Title: Itsn1 Intersectin-1, Mus musculus [Q9Z0R4] (entries 1 to 173 of 346)

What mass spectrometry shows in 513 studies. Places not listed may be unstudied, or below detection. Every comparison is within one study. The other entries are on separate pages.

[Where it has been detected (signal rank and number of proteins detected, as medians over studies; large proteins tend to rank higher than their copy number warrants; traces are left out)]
- primary neurons; #310 of 9200 (1 study)
- thalamus; #350 of 8800 (1 study)
- liver sinusoidal endothelial cells; #300 of 6500 (1 study)
- embryo head; #420 of 7400 (1 study)
- dorsal root ganglion macrophages; #230 of 1900 (1 study)
- liver endothelial cells; #350 of 4100 (1 study)
- prefrontal cortex; #490 of 5600 (4 studies, 300 to 690)
- cortical neurons (Mus musculus with West Nile virus); #510 of 4800 (1 study)
- cortical astrocytes; #650 of 6500 (1 study)
- forebrain; #750 of 7600 (1 study)
- ventral tegmental area; #520 of 3200 (1 study)
- peritoneal exudate cells; #680 of 4700 (1 study)
- cultured hippocampal neurons; #660 of 4400 (1 study)
- reticulocytes; #470 of 2000 (1 study)
- cortical GFP-negative cells; #630 of 3200 (1 study)
- MH22a cells; #980 of 6300 (1 study)
- glomeruli; #1300 of 9700 (1 study)
- spinal cord stem cell cultures; #950 of 4900 (1 study)
- cortex; #680 of 2500 (2 studies, 180 to 1200)
- mixed forebrain culture; #790 of 3300 (1 study)
- skin fibroblasts; #1000 of 5400 (1 study)
- medial prefrontal cortex; #710 of 2400 (1 study)
- peritoneal macrophages; #1200 of 6800 (1 study)
- lung fibroblasts; #1300 of 7100 (1 study)
- hippocampal neurons; #1300 of 7300 (2 studies, 990 to 1700)
- midbrain; #1100 of 5100 (1 study)
- B16-F10 cells; #1300 of 7400 (1 study)
- cortical neurons; #1100 of 5200 (8 studies, middle half 550 to 1500)
- astrocytes; #1300 of 6800 (2 studies, 1100 to 1500)
- peritoneal mast cells; #1100 of 4700 (1 study)
- brain; #1100 of 4400 (43 studies, middle half 500 to 1800)
- striatum; #1200 of 5400 (8 studies, middle half 560 to 1800)
- spermatocytes; #1400 of 7000 (1 study)
- dentate gyrus; #1000 of 3800 (2 studies, 830 to 1200)
- hypothalamus; #1300 of 6000 (7 studies, 720 to 1900)
- embryonic cerebral cortex; #1300 of 6200 (2 studies, 1100 to 1500)
- heart left ventricle; #1200 of 5000 (3 studies, 1100 to 1400)
- ovary; #1400 of 6900 (2 studies, 1200 to 1600)
- NSC-34 cells; #1400 of 6300 (1 study)
- cardiac endothelial cells; #820 of 2100 (1 study)
- morula; #1200 of 4300 (2 studies, 600 to 1700)
- preosteoclasts; #1300 of 5600 (1 study)
- cerebral cortex; #1200 of 4500 (15 studies, middle half 730 to 1500)
- neural stem cells; #1500 of 6500 (2 studies, 1100 to 1900)
- cortico-hippocampal neurons; #1100 of 3800 (1 study)
- intestinal crypts; #1100 of 3800 (2 studies, 830 to 1400)
- hippocampus; #1200 of 4300 (39 studies, middle half 850 to 1600)
- cortical projection neurons; #700 of 1400 (1 study)
- kidney glomerulus; #1800 of 8800 (1 study)
- aortic arch; #800 of 1700 (1 study)
- bone marrow-derived macrophages; #1500 of 5600 (10 studies, middle half 760 to 1600)
- neural retina; #1600 of 6200 (2 studies, 930 to 2200)
- diaphragm; #1600 of 6100 (1 study)
- tenocytes; #1600 of 6200 (1 study)
- adipose tissue; #1700 of 6500 (1 study)
- immortalized bone marrow-derived macrophages; #1200 of 3500 (3 studies, 1100 to 1900)
- fibroblasts; #1700 of 6400 (2 studies, 800 to 2600)
- Purkinje cells; #1100 of 2600 (1 study)
- retina; #1500 of 4500 (11 studies, middle half 1200 to 2100)
- MutuDC cells; #1800 of 6400 (1 study)
- neocortex; #1600 of 5100 (1 study)
- mammary xenograft tumor (Homo sapiens with Mus musculus); #2000 of 8100 (1 study)
- podocytes; #1700 of 5500 (2 studies, 1200 to 2100)
- B16 cells; #1700 of 5600 (1 study)
- epididymal white adipose tissue; #1700 of 5500 (4 studies, 910 to 2700)
- nucleus accumbens; #1700 of 5400 (1 study)
- N9 microglia; #1900 of 6300 (1 study)
- embryo; #1800 of 5400 (2 studies, 1000 to 2500)
- posterior presomitic mesoderm; #2100 of 7400 (1 study)
- cerebellum; #1500 of 3600 (11 studies, middle half 1000 to 1600)
- olfactory bulb; #1500 of 3600 (3 studies, 840 to 2200)
- mesangial cells; #1400 of 3500 (1 study)
- macrophages; #1800 of 5500 (2 studies, 1400 to 2200)
- frontal cortex; #1800 of 5400 (2 studies, 1600 to 2000)
- corpus callosum; #1800 of 5100 (2 studies, 1300 to 2200)
- somites; #2200 of 7500 (1 study)
- lung; #2000 of 6300 (15 studies, middle half 1700 to 2800)
- gonadal white adipocytes; #2200 of 7600 (1 study)
- brainstem; #1800 of 5000 (2 studies)
- anterior presomitic mesoderm; #2200 of 7500 (1 study)
- muscle-tendon junction; #1500 of 3400 (1 study)
- tendon; #1400 of 3000 (2 studies, 1100 to 1700)
- spleen; #2200 of 7500 (9 studies, middle half 1700 to 3100)
- thoracic aorta; #2300 of 7900 (1 study)
- BMA3.1A7 cells; #2000 of 5500 (1 study)
- retinal progenitor cells; #1900 of 4700 (1 study)
- glomerulus; #2100 of 6200 (4 studies, 1900 to 2600)
- motor cortex; #1200 of 2100 (1 study)
- gonadal adipose tissue; #2200 of 6400 (1 study)
- sciatic nerve; #2200 of 6400 (5 studies, 1600 to 3300)
- LLC cells; #2000 of 5500 (1 study)
- head; #2100 of 5800 (1 study)
- neuroblastoma tumor; #2600 of 8200 (2 studies, 2400 to 2700)
- colon epithelium (Mus musculus with Citrobacter rodentium); #2200 of 6300 (1 study)
- neural progenitor cells; #1900 of 4600 (2 studies, 1200 to 2700)
- hippocampal slice culture; #1200 of 1800 (1 study)
- RAW264.7 cells; #1900 of 4500 (2 studies, 260 to 3600)
- pluripotent stem cells; #2400 of 7000 (1 study)
- left atrium; #2100 of 5300 (2 studies, 1600 to 2700)
- pericytes; #2100 of 5000 (1 study)
- right atrium; #2200 of 5500 (2 studies, 1500 to 2800)
- forebrain excitatory neurons; #2000 of 4700 (1 study)
- spinal cord neural stem cells; #2200 of 5400 (1 study)
- colon epithelial cells; #2400 of 6800 (3 studies, 1800 to 3200)
- visceral adipose tissue; #2400 of 6300 (2 studies, 1900 to 2900)
- inhibitory forebrain neurons; #1800 of 3800 (1 study)
- aorta; #2000 of 4400 (3 studies, 1500 to 2100)
- heart; #2000 of 4600 (17 studies, middle half 1700 to 3000)
- hippocampal CA pyramidal cell layer; #1800 of 3800 (1 study)
- skeletal muscle; #1900 of 3800 (8 studies, middle half 1600 to 2100)
- dentate gyrus granule cell layer; #1900 of 3700 (1 study)
- lens; #1700 of 3100 (2 studies, 1400 to 2000)
- subcutaneous adipose tissue; #2500 of 6200 (2 studies, 1900 to 3000)
- liver; #2300 of 5300 (63 studies, middle half 1600 to 2800)
- soleus muscle; #2200 of 4900 (4 studies, 1500 to 3600)
- cortical cultures; #2000 of 4200 (1 study)
- blastocyst; #2300 of 5200 (2 studies, 2000 to 2500)
- LM3 cells; #2400 of 5800 (1 study)
- subcutaneous white adipose tissue; #2500 of 6100 (3 studies, 1900 to 2800)
- brown adipose tissue; #2300 of 5300 (6 studies, 680 to 3600)
- spinal cord; #1800 of 3400 (4 studies, 1500 to 2200)
- embryonic fibroblasts; #2600 of 6400 (18 studies, middle half 2000 to 3100)
- late 2-cell embryo; #2300 of 5200 (2 studies, 2000 to 2700)
- colon; #3000 of 8200 (4 studies, 720 to 3600)
- muscle; #1900 of 3500 (2 studies, 1700 to 2100)
- GT1-7 cells; #2100 of 4200 (1 study)
- granulosa cells; #1900 of 3200 (1 study)
- C2C12 myotubes; #2400 of 5400 (2 studies, 2300 to 2600)
- muscle stem cells; #2600 of 5900 (2 studies, 2400 to 2700)
- 3T3-L1 adipocytes; #1800 of 3000 (1 study)
- hepatoma cells; #3100 of 8600 (1 study)
- dorsal root ganglion; #3000 of 7900 (3 studies, 1800 to 3500)
- hepatocytes; #2700 of 6600 (3 studies, 1600 to 3000)
- MII oocytes; #2400 of 5200 (2 studies, 2000 to 3000)
- fetal liver HSPCs; #2100 of 3800 (1 study)
- nucleus pulposus; #2200 of 4300 (1 study)
- immortalized macrophages; #2400 of 4900 (1 study)
- distal colon; #2600 of 6000 (1 study)
- circle of Willis; #2200 of 4000 (1 study)
- cortical cultures (Mus musculus with Human alphaherpesvirus 1); #2200 of 4100 (1 study)
- spermatogonia; #2700 of 5900 (2 studies, 2200 to 3100)
- microglia; #2700 of 6100 (4 studies, 860 to 4100)
- colon (Mus musculus with Citrobacter rodentium); #2400 of 4700 (1 study)
- proximal colon; #2700 of 5900 (1 study)
- late 1-cell embryo; #2500 of 5200 (2 studies, 2100 to 3000)
- calvarial osteoblasts; #2400 of 4800 (1 study)
- MEF cells; #2500 of 5100 (1 study)
- KP-1 cells; #2100 of 3600 (1 study)
- Neuro-2a cells; #3000 of 7200 (2 studies, 2300 to 3700)
- lymph node fibroblastic reticular cells; #1900 of 2800 (1 study)
- large intestine; #3000 of 7300 (1 study)
- glomerular endothelial cells; #2200 of 4000 (1 study)
- mIMCD3 cells; #2700 of 5400 (1 study)
- intestine; #3200 of 7600 (3 studies, 1800 to 4700)
- J774A.1 cells; #2800 of 5900 (1 study)
- KPK cells; #2200 of 3700 (1 study)
- C2C12 cells; #3100 of 7200 (1 study)
- CD8+ T cells; #3300 of 7700 (3 studies, 2100 to 4300)
- bone marrow; #3300 of 7600 (2 studies, 2600 to 4000)
- CGR8 cells; #2900 of 6000 (1 study)
- round spermatids; #3000 of 6100 (2 studies, 2400 to 3600)
- femur; #3000 of 6200 (1 study)
- Hoxb8-derived macrophages; #2800 of 5100 (2 studies, 1900 to 3600)
- quadriceps muscle; #2500 of 4200 (2 studies, 1600 to 3500)
- NIH-3T3 cells; #3100 of 6200 (4 studies, 1300 to 4500)
- pelvis; #3100 of 6100 (1 study)
- pancreatic islets; #3600 of 8400 (3 studies, 3000 to 3900)
- cytotoxic T cells; #3200 of 6600 (1 study)
- right ventricle; #2800 of 4900 (3 studies, 1700 to 3100)
- brain endothelial cells; #2600 of 4300 (4 studies, 1800 to 3400)
- E0771 cells; #3100 of 6000 (1 study)
- NCU10K cells; #2400 of 3600 (1 study)
- left ventricle; #2800 of 4900 (4 studies, 1600 to 3000)